**Mus musculus Il1rapl1 – Interleukin-1 receptor accessory protein-like 1**

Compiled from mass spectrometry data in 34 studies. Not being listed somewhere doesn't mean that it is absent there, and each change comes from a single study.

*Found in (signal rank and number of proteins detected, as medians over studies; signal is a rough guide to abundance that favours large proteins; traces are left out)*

primary neurons [rank 2000 of 9200 (1 study)]
dentate gyrus [rank 1700 of 4700 (1 study)]
thalamus [rank 2700 of 8800 (1 study)]
prefrontal cortex [rank 3000 of 6300 (2 studies, 2000 to 4100)]
striatum [rank 3400 of 7800 (3 studies, 2500 to 3900)]
cerebral cortex [rank 3600 of 6800 (6 studies, 3000 to 4400)]
hippocampus [rank 4000 of 6900 (4 studies, 3500 to 5100)]
brain [rank 3800 of 6000 (12 studies, middle half 3100 to 4100)]
nucleus accumbens [rank 3700 of 5400 (1 study)]
cortex [rank 4300 of 6700 (1 study)]

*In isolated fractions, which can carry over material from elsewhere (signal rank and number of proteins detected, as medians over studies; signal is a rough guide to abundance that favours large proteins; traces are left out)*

cerebral cortex, synaptoneurosomes [rank 2000 of 8600 (1 study)]

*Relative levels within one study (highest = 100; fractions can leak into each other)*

brain 100, liver 36, kidney 30

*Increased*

4 weeks vs 1 week of age, in brain of C57BL/6J mice: 3.2-fold (n=9)

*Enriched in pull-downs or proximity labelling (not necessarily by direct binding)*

light irradiation (100 mA) vs no light, in biotin-labeled proteins enriched from mouse cerebellum after in vivo photo-proximity labeling with GRID2 nanobody Nb381-DBF and labeling reagent 3 (Hyd-PEG4-dBt): quantified only in light 100 mA (n=2)
light irradiation (50 mA) vs no light, in biotin-labeled proteins enriched from mouse cerebellum after in vivo photo-proximity labeling with GRID2 nanobody Nb381-DBF and labeling reagent 3 (Hyd-PEG4-dBt): quantified only in light 50 mA (n=2)
PSD95 turboID vs cytosolic turboID, in streptavidin pull-downs of biotinylated proteins from mouse cortical neurons: 2.2-fold (n=2)
PSD95 intrabody-TurboID vs control TurboID, wild-type mice, 1 month, in biotinylated proteins captured from hippocampal CA1 pyramidal neurons of mice: 4.4-fold (n=4)
PSD95 intrabody-TurboID vs control TurboID, AppNL-G-F mice, 1 month, in biotinylated proteins captured from hippocampal CA1 pyramidal neurons of mice: 4.8-fold (n=4)
PSD95 intrabody-TurboID vs control TurboID, wild-type mice, 6 months, in biotinylated proteins captured from hippocampal CA1 pyramidal neurons of mice: 4.2-fold (n=4)
PSD95 intrabody-TurboID vs control TurboID, AppNL-G-F mice, 6 months, in biotinylated proteins captured from hippocampal CA1 pyramidal neurons of mice: 3.2-fold (n=4); this study has 3 more such comparisons
PSD-targeted TurboID vs no TurboID, in streptavidin pull-downs from somatosensory cortex of Tlx3-Cre mice (layer 5 IT neurons): 2.6-fold (n=2)
PSD-targeted TurboID vs cytoplasmic TurboID, in streptavidin pull-downs from somatosensory cortex of Tlx3-Cre mice (layer 5 IT neurons): 2.7-fold (n=3)
PSD-targeted TurboID vs no TurboID, in streptavidin pull-downs from somatosensory cortex of Sim1-Cre mice (layer 5 PT neurons): 2.2-fold (n=2)
PSD-targeted TurboID vs cytoplasmic TurboID, in streptavidin pull-downs from somatosensory cortex of Sim1-Cre mice (layer 5 PT neurons): 2.4-fold (n=3)

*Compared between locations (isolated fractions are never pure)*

cerebellum vs frontal cortex, in Mus musculus: 2.6-fold lower (n=8)
kidney vs brain, in Mus musculus: 3.4-fold lower (n=2)
liver vs brain, in Mus musculus: 2.8-fold lower (n=2)